rpmE Large ribosomal subunit protein bL31 in Pseudomonas aeruginosa

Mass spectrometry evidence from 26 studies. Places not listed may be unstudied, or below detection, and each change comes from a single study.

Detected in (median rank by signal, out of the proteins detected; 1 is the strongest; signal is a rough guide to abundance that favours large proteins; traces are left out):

* intracellular in epithelial cells (Pseudomonas aeruginosa with Homo sapiens): rank 73 of 4200 (1 study)
* cultured cells: rank 120 of 2400 (19 studies, middle half 100 to 490)
* cultured cells (Pseudomonas aeruginosa with Pseudomonas phage WCHPA-P1): rank 160 of 3400 (1 study)
* cultured cells (Pseudomonas aeruginosa with Pseudomonas phage phiKZ): rank 280 of 3000 (2 studies, 71 to 480)

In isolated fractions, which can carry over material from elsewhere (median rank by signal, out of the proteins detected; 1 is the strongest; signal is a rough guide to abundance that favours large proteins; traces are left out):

* cultured cells, soluble fraction: rank 33 of 2200 (1 study)
* cultured cells, membranes: rank 100 of 3600 (1 study)
* cultured cells, extracellular vesicles: rank 97 of 1800 (1 study)

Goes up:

* nutrient-replete growth vs 48 h nitrogen starvation — Pseudomonas aeruginosa UCBPP-PA14 cells in MOPS minimal medium — 5.2x (n=4)
* 3 h vs 1 h of growth — Pseudomonas aeruginosa PA14 liquid cultures — 2.9x (n=4)

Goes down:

* 10 µM calprotectin vs untreated — Pseudomonas aeruginosa PA14 cells grown in metal-replete chemically defined medium — 28x (n=5)
* carbenicillin (4 h) vs untreated 4 h control — Pseudomonas aeruginosa clinical isolate LESB58 grown in cation-adjusted Mueller-Hinton broth — 1.7x (n=4)

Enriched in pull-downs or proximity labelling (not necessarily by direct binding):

* heme probe IW02 vs DMSO — probe-labelled, biotin-enriched proteins from Pseudomonas aeruginosa PAO1 cells — 2.2x (n=4)